MMS21 – E3 SUMO-protein ligase MMS21 in Saccharomyces cerevisiae [P38632]

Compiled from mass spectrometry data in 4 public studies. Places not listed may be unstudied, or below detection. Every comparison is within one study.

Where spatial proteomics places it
  nucleus	yeast cells

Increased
  ups1Δ vs wild type, in Saccharomyces cerevisiae cells grown in synthetic complete glucose medium: 1.6× (n=4)

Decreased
  2 h glycerol at 37°C vs glucose, wild type, in Saccharomyces cerevisiae BY4741 cells: 1.6× (n=4)
  desiccated and rehydrated soluble fraction vs total lysate, in clarified lysate of Saccharomyces cerevisiae BY4742 cells from log-phase culture: 1.7× (n=3)